## brwd3 Bromodomain and WD repeat-containing protein 3 isoform X2, Xenopus laevis

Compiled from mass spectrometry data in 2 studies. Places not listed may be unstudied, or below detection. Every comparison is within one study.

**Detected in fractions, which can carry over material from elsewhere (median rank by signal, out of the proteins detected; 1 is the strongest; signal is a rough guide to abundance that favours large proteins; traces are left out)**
- egg extract, chromatin: no. 110 of 1100 (1 study)

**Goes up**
- sperm chromatin re-isolated from Xenopus laevis egg extract | UV-C irradiated DNA vs untreated DNA | 2.3x (n=4)

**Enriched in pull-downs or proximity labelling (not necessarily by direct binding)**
- DNA-bead pull-downs from Xenopus laevis egg extract | DNA beads vs control | 5.8x (n=4)